== Rfc37 (Replication factor C subunit 2), Drosophila melanogaster ==

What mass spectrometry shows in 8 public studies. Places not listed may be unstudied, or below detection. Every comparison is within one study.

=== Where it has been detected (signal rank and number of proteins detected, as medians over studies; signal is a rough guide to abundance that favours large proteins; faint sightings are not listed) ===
- S2 cells (Drosophila melanogaster with Cricket paralysis virus)  no. 900 of 1400 (1 study)
- S2R+ cells  no. 1600 of 4200 (1 study)
- prepupa  no. 2600 of 6900 (1 study)
- testis  no. 3700 of 5700 (1 study)

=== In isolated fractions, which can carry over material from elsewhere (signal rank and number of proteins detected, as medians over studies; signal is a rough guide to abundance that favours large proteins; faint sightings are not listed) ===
- embryo, nucleus  no. 150 of 3600 (1 study)
- embryo, nuclear matrix  no. 150 of 1300 (1 study)
- Kc167 cells, nucleus  no. 490 of 3600 (1 study)
- S2 cells, lipid droplets  no. 850 of 4100 (1 study)